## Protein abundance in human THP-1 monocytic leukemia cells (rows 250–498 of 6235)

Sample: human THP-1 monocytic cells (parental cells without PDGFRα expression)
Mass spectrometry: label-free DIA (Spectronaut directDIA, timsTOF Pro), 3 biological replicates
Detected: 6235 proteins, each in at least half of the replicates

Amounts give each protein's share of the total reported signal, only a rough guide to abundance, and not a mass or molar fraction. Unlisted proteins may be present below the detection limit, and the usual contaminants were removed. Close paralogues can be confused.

| gene | protein name | share (%) |
| --- | --- | --- |
| PSMA3 | Proteasome subunit alpha type-3 | 0.069 |
| FUBP1 | Far upstream element-binding protein 1 | 0.069 |
| RPL9 | Large ribosomal subunit protein uL6 | 0.069 |
| OLA1 | Obg-like ATPase 1 | 0.069 |
| ACTN1 | Alpha-actinin-1 | 0.069 |
| SERPINH1 | Serpin H1 | 0.069 |
| ACTR3 | Actin-related protein 3 | 0.069 |
| RPL10 | Large ribosomal subunit protein uL16 | 0.069 |
| KPNB1 | Importin subunit beta-1 | 0.069 |
| ATP5F1C | ATP synthase F(1) complex subunit gamma, mitochondrial | 0.069 |
| SRSF1 | Serine/arginine-rich splicing factor 1 | 0.069 |
| MACROH2A1 | Core histone macro-H2A.1 | 0.069 |
| RUVBL2 | RuvB-like 2 | 0.068 |
| LAMP1 | Lysosome-associated membrane glycoprotein 1 | 0.068 |
| ATP6V1B2 | V-type proton ATPase subunit B, brain isoform | 0.068 |
| ACTN4 | Alpha-actinin-4 | 0.068 |
| H1-2 | Histone H1.2 | 0.067 |
| TSPO | Translocator protein | 0.067 |
| RCC2 | Protein RCC2 | 0.067 |
| KHDRBS1 | KH domain-containing, RNA-binding, signal transduction-associated protein 1 | 0.067 |
| GRB2 | Growth factor receptor-bound protein 2 | 0.067 |
| DECR1 | 2,4-dienoyl-CoA reductase [(3E)-enoyl-CoA-producing], mitochondrial | 0.067 |
| RPS26 | Small ribosomal subunit protein eS26 | 0.067 |
| RPLP0 | Large ribosomal subunit protein uL10 | 0.067 |
| SQOR | Sulfide:quinone oxidoreductase, mitochondrial | 0.066 |
| HADHA | Trifunctional enzyme subunit alpha, mitochondrial | 0.066 |
| ERP44 | Endoplasmic reticulum resident protein 44 | 0.066 |
| HP1BP3 | Heterochromatin protein 1-binding protein 3 | 0.066 |
| PSMB8 | Proteasome subunit beta type-8 | 0.066 |
| GARS1 | Glycine--tRNA ligase | 0.066 |
| RPL24 | Large ribosomal subunit protein eL24 | 0.066 |
| MIF | Macrophage migration inhibitory factor | 0.066 |
| NAPRT | Nicotinate phosphoribosyltransferase | 0.065 |
| EIF4B | Eukaryotic translation initiation factor 4B | 0.065 |
| SARNP | SAP domain-containing ribonucleoprotein | 0.065 |
| ACLY | ATP-citrate synthase | 0.065 |
| ETFB | Electron transfer flavoprotein subunit beta | 0.065 |
| CAPZB | F-actin-capping protein subunit beta | 0.065 |
| SNRPD2 | Small nuclear ribonucleoprotein Sm D2 | 0.064 |
| MCM6 | DNA replication licensing factor MCM6 | 0.064 |
| PLIN3 | Perilipin-3 | 0.064 |
| ARPC1B | Actin-related protein 2/3 complex subunit 1B | 0.064 |
| COTL1 | Coactosin-like protein | 0.064 |
| HNRNPF | Heterogeneous nuclear ribonucleoprotein F | 0.063 |
| ALDOA | Fructose-bisphosphate aldolase A | 0.063 |
| SSRP1 | FACT complex subunit SSRP1 | 0.063 |
| YWHAG | 14-3-3 protein gamma | 0.063 |
| MCM5 | DNA replication licensing factor MCM5 | 0.063 |
| MATR3 | Matrin-3 | 0.063 |
| HSPA4 | Heat shock 70 kDa protein 4 | 0.063 |
| AK2 | Adenylate kinase 2, mitochondrial | 0.063 |
| CTSS | Cathepsin S | 0.062 |
| RBMX | RNA-binding motif protein, X chromosome | 0.062 |
| AHSA1 | Activator of 90 kDa heat shock protein ATPase homolog 1 | 0.062 |
| UQCRC2 | Cytochrome b-c1 complex subunit 2, mitochondrial | 0.062 |
| PRPF19 | Pre-mRNA-processing factor 19 | 0.061 |
| YARS1 | Tyrosine--tRNA ligase, cytoplasmic | 0.061 |
| SLC25A1 | Tricarboxylate transport protein, mitochondrial | 0.061 |
| LGALS9 | Galectin-9 | 0.061 |
| ATP5F1D | ATP synthase F(1) complex subunit delta, mitochondrial | 0.06 |
| COX4I1 | Cytochrome c oxidase subunit 4 isoform 1, mitochondrial | 0.06 |
| DIDO1 | Death-inducer obliterator 1 | 0.06 |
| SAMHD1 | Deoxynucleoside triphosphate triphosphohydrolase SAMHD1 | 0.06 |
| PSME1 | Proteasome activator complex subunit 1 | 0.06 |
| MTHFD1 | C-1-tetrahydrofolate synthase, cytoplasmic | 0.06 |
| BCAP31 | B-cell receptor-associated protein 31 | 0.059 |
| LRPPRC | Leucine-rich PPR motif-containing protein, mitochondrial | 0.059 |
| ANXA1 | Annexin A1 | 0.058 |
| FDPS | Farnesyl pyrophosphate synthase | 0.058 |
| CACYBP | Calcyclin-binding protein | 0.058 |
| G6PD | Glucose-6-phosphate 1-dehydrogenase | 0.058 |
| GANAB | Neutral alpha-glucosidase AB | 0.058 |
| RALY | RNA-binding protein Raly | 0.058 |
| ALBU |  | 0.058 |
| PSMA6 | Proteasome subunit alpha type-6 | 0.058 |
| NUCKS1 | Nuclear ubiquitous casein and cyclin-dependent kinase substrate 1 | 0.058 |
| DARS1 | Aspartate--tRNA ligase, cytoplasmic | 0.057 |
| NCKIPSD | NCK-interacting protein with SH3 domain | 0.057 |
| PPIH | Peptidyl-prolyl cis-trans isomerase H | 0.057 |
| VDAC3 | Non-selective voltage-gated ion channel VDAC3 | 0.057 |
| FUS | RNA-binding protein FUS | 0.057 |
| DDX21 | Nucleolar RNA helicase 2 | 0.056 |
| DDB1 | DNA damage-binding protein 1 | 0.056 |
| RAB1A | Ras-related protein Rab-1A | 0.056 |
| GSTO1 | Glutathione S-transferase omega-1 | 0.055 |
| API5 | Apoptosis inhibitor 5 | 0.055 |
| HLA-A | HLA class I histocompatibility antigen, A alpha chain | 0.055 |
| ILF2 | Interleukin enhancer-binding factor 2 | 0.055 |
| PRKCSH | Glucosidase 2 subunit beta | 0.055 |
| PABPC4 | Polyadenylate-binding protein 4 | 0.055 |
| PHB2 | Prohibitin-2 | 0.055 |
| SNRNP70 | U1 small nuclear ribonucleoprotein 70 kDa | 0.055 |
| PGM2 | Phosphopentomutase | 0.054 |
| TPT1 | Translationally-controlled tumor protein | 0.054 |
| TLN1 | Talin-1 | 0.054 |
| NARS1 | Asparagine--tRNA ligase, cytoplasmic | 0.054 |
| EIF4G1 | Eukaryotic translation initiation factor 4 gamma 1 | 0.054 |
| RPSA | Small ribosomal subunit protein uS2 | 0.054 |
| MCM2 | DNA replication licensing factor MCM2 | 0.053 |
| ARCN1 | Coatomer subunit delta | 0.053 |
| CYRIB | CYFIP-related Rac1 interactor B | 0.053 |
| CORO1B | Coronin-1B | 0.053 |
| BSG | Basigin | 0.053 |
| UQCRC1 | Cytochrome b-c1 complex subunit 1, mitochondrial | 0.053 |
| CDC42 | Cell division control protein 42 homolog | 0.053 |
| SF3B1 | Splicing factor 3B subunit 1 | 0.052 |
| MX1 | Interferon-induced GTP-binding protein Mx1 | 0.052 |
| ARPC2 | Actin-related protein 2/3 complex subunit 2 | 0.052 |
| TMX1 | Thioredoxin-related transmembrane protein 1 | 0.052 |
| STAT1 | Signal transducer and activator of transcription 1-alpha/beta | 0.051 |
| SH3BGRL | Adapter SH3BGRL | 0.051 |
| FERMT3 | Fermitin family homolog 3 | 0.051 |
| PSMA5 | Proteasome subunit alpha type-5 | 0.051 |
| CRIP1 | Cysteine-rich protein 1 | 0.051 |
| ETFA | Electron transfer flavoprotein subunit alpha, mitochondrial | 0.051 |
| VAMP8 | Vesicle-associated membrane protein 8 | 0.051 |
| DPP7 | Dipeptidyl peptidase 2 | 0.051 |
| RAB14 | Ras-related protein Rab-14 | 0.05 |
| SARS1 | Serine--tRNA ligase, cytoplasmic | 0.05 |
| ITGB2 | Integrin beta-2 | 0.05 |
| BUB3 | Mitotic checkpoint protein BUB3 | 0.05 |
| S100A4 | Protein S100-A4 | 0.05 |
| COPA | Coatomer subunit alpha | 0.05 |
| DDX5 | Probable ATP-dependent RNA helicase DDX5 | 0.05 |
| RSL1D1 | Ribosomal L1 domain-containing protein 1 | 0.05 |
| FKBP1A | Peptidyl-prolyl cis-trans isomerase FKBP1A | 0.05 |
| EIF2S1 | Eukaryotic translation initiation factor 2 subunit 1 | 0.049 |
| EIF4A1 | Eukaryotic initiation factor 4A-I | 0.049 |
| RARS1 | Arginine--tRNA ligase, cytoplasmic | 0.049 |
| HEXB | Beta-hexosaminidase subunit beta | 0.049 |
| DLD | Dihydrolipoyl dehydrogenase, mitochondrial | 0.049 |
| SETD3 | Actin-histidine N-methyltransferase | 0.049 |
| EIF3E | Eukaryotic translation initiation factor 3 subunit E | 0.049 |
| EIF3A | Eukaryotic translation initiation factor 3 subunit A | 0.049 |
| FAH | Fumarylacetoacetase | 0.049 |
| SCP2 | Sterol carrier protein 2 | 0.049 |
| MCM4 | DNA replication licensing factor MCM4 | 0.049 |
| CEPT1 | Choline/ethanolaminephosphotransferase 1 | 0.049 |
| ATP1A1 | Sodium/potassium-transporting ATPase subunit alpha-1 | 0.049 |
| MAT2B | Methionine adenosyltransferase 2 subunit beta | 0.048 |
| EWSR1 | RNA-binding protein EWS | 0.048 |
| H1-10 | Histone H1.10 | 0.048 |
| DPYSL2 | Dihydropyrimidinase-related protein 2 | 0.047 |
| ATP6V1A | V-type proton ATPase catalytic subunit A | 0.047 |
| ZYX | Zyxin | 0.047 |
| HNRNPDL | Heterogeneous nuclear ribonucleoprotein D-like | 0.047 |
| SF3B2 | Splicing factor 3B subunit 2 | 0.047 |
| EIF4E | Eukaryotic translation initiation factor 4E | 0.046 |
| U2AF1 | Splicing factor U2AF 35 kDa subunit | 0.046 |
| CYB5R3 | NADH-cytochrome b5 reductase 3 | 0.046 |
| FBL | rRNA 2'-O-methyltransferase fibrillarin | 0.046 |
| ATIC | Bifunctional purine biosynthesis protein ATIC | 0.046 |
| SNRPB2 | U2 small nuclear ribonucleoprotein B'' | 0.046 |
| HNRNPH1 | Heterogeneous nuclear ribonucleoprotein H | 0.046 |
| HMGB3 | High mobility group protein B3 | 0.045 |
| PDCD6IP | Programmed cell death 6-interacting protein | 0.045 |
| DDX17 | Probable ATP-dependent RNA helicase DDX17 | 0.045 |
| IDH1 | Isocitrate dehydrogenase [NADP] cytoplasmic | 0.045 |
| PLEC | Plectin | 0.045 |
| BCLAF1 | Bcl-2-associated transcription factor 1 | 0.045 |
| PECAM1 | Platelet endothelial cell adhesion molecule | 0.045 |
| SSBP1 | Single-stranded DNA-binding protein, mitochondrial | 0.045 |
| APRT | Adenine phosphoribosyltransferase | 0.044 |
| NAP1L1 | Nucleosome assembly protein 1-like 1 | 0.044 |
| PSMD3 | 26S proteasome non-ATPase regulatory subunit 3 | 0.044 |
| ARPC5 | Actin-related protein 2/3 complex subunit 5 | 0.044 |
| HCLS1 | Hematopoietic lineage cell-specific protein | 0.044 |
| RBM39 | RNA-binding protein 39 | 0.044 |
| TMED9 | Transmembrane emp24 domain-containing protein 9 | 0.044 |
| PSMB4 | Proteasome subunit beta type-4 | 0.044 |
| SLC25A6 | ADP/ATP translocase 3 | 0.044 |
| CLTC | Clathrin heavy chain 1 | 0.044 |
| SORD | Sorbitol dehydrogenase | 0.044 |
| ARL8B | ADP-ribosylation factor-like protein 8B | 0.044 |
| ACADM | Medium-chain specific acyl-CoA dehydrogenase, mitochondrial | 0.044 |
| TUBB6 | Tubulin beta-6 chain | 0.043 |
| IQGAP1 | Ras GTPase-activating-like protein IQGAP1 | 0.043 |
| SEC22B | Vesicle-trafficking protein SEC22b | 0.043 |
| QPRT | Nicotinate-nucleotide pyrophosphorylase [carboxylating] | 0.043 |
| TOP2B | DNA topoisomerase 2-beta | 0.043 |
| DDX1 | ATP-dependent RNA helicase DDX1 | 0.043 |
| GNAI2 | Guanine nucleotide-binding protein G(i) subunit alpha-2 | 0.043 |
| CHCHD3 | MICOS complex subunit MIC19 | 0.043 |
| PTPN6 | Tyrosine-protein phosphatase non-receptor type 6 | 0.043 |
| ESYT1 | Extended synaptotagmin-1 | 0.043 |
| PSMD11 | 26S proteasome non-ATPase regulatory subunit 11 | 0.042 |
| RPL37A | Large ribosomal subunit protein eL43 | 0.042 |
| MNDA | Myeloid cell nuclear differentiation antigen | 0.042 |
| ILF3 | Interleukin enhancer-binding factor 3 | 0.042 |
| CNPY2 | Protein canopy homolog 2 | 0.042 |
| GNAI3 | Guanine nucleotide-binding protein G(i) subunit alpha-3 | 0.042 |
| PPA2 | Inorganic pyrophosphatase 2, mitochondrial | 0.041 |
| MYL6 | Myosin light polypeptide 6 | 0.041 |
| SPN | Leukosialin | 0.041 |
| YWHAE | 14-3-3 protein epsilon | 0.041 |
| PSMA2 | Proteasome subunit alpha type-2 | 0.041 |
| NIBAN1 | Protein Niban 1 | 0.041 |
| HADH | Hydroxyacyl-coenzyme A dehydrogenase, mitochondrial | 0.041 |
| CSE1L | Exportin-2 | 0.041 |
| PSMB1 | Proteasome subunit beta type-1 | 0.041 |
| CAPRIN1 | Caprin-1 | 0.041 |
| GART | Trifunctional purine biosynthetic protein adenosine-3 | 0.041 |
| PHB1 | Prohibitin 1 | 0.041 |
| RPLP2 | Large ribosomal subunit protein P2 | 0.041 |
| LMNB2 | Lamin-B2 | 0.04 |
| PSMC1 | 26S proteasome regulatory subunit 4 | 0.04 |
| MCM7 | DNA replication licensing factor MCM7 | 0.04 |
| COPB2 | Coatomer subunit beta' | 0.04 |
| SNRPA | U1 small nuclear ribonucleoprotein A | 0.04 |
| DHX15 | ATP-dependent RNA helicase DHX15 | 0.04 |
| PTGES3 | Prostaglandin E synthase 3 | 0.04 |
| SRSF3 | Serine/arginine-rich splicing factor 3 | 0.04 |
| WARS1 | Tryptophan--tRNA ligase, cytoplasmic | 0.04 |
| CNDP2 | Cytosolic non-specific dipeptidase | 0.04 |
| SLC3A2 | Amino acid transporter heavy chain SLC3A2 | 0.04 |
| BASP1 | Brain acid soluble protein 1 | 0.04 |
| SF3B3 | Splicing factor 3B subunit 3 | 0.04 |
| GMPS | GMP synthase [glutamine-hydrolyzing] | 0.04 |
| PDLIM1 | PDZ and LIM domain protein 1 | 0.039 |
| RTN3 | Reticulon-3 | 0.039 |
| HNRNPH3 | Heterogeneous nuclear ribonucleoprotein H3 | 0.039 |
| PSMB7 | Proteasome subunit beta type-7 | 0.039 |
| MTA2 | Metastasis-associated protein MTA2 | 0.039 |
| S100A11 | Protein S100-A11 | 0.039 |
| RBM8A | RNA-binding protein 8A | 0.039 |
| EIF4H | Eukaryotic translation initiation factor 4H | 0.039 |
| RAB27A | Ras-related protein Rab-27A | 0.039 |
| PFKP | ATP-dependent 6-phosphofructokinase, platelet type | 0.038 |
| PNP | Purine nucleoside phosphorylase | 0.038 |
| ZNF207 | BUB3-interacting and GLEBS motif-containing protein ZNF207 | 0.038 |
| PPM1G | Protein phosphatase 1G | 0.038 |
| MLEC | Malectin | 0.038 |
| TCEA1 | Transcription elongation factor A protein 1 | 0.038 |
| NCSTN | Nicastrin | 0.038 |
| MAPK1 | Mitogen-activated protein kinase 1 | 0.038 |
| HSD17B12 | Very-long-chain 3-oxoacyl-CoA reductase | 0.038 |
| ADAR | Double-stranded RNA-specific adenosine deaminase | 0.038 |
| PSMD13 | 26S proteasome non-ATPase regulatory subunit 13 | 0.038 |
| PSMC3 | 26S proteasome regulatory subunit 6A | 0.038 |
| LASP1 | LIM and SH3 domain protein 1 | 0.037 |
| MYH14 | Myosin-14 | 0.037 |
| EIF3J | Eukaryotic translation initiation factor 3 subunit J | 0.037 |
| PSMB6 | Proteasome subunit beta type-6 | 0.037 |
| QARS1 | Glutamine--tRNA ligase | 0.037 |
| HNRNPAB | Heterogeneous nuclear ribonucleoprotein A/B | 0.037 |
| BLVRA | Biliverdin reductase A | 0.037 |
| CSDE1 | Cold shock domain-containing protein E1 | 0.037 |
| RPL36 | Large ribosomal subunit protein eL36 | 0.037 |
| PSME2 | Proteasome activator complex subunit 2 | 0.037 |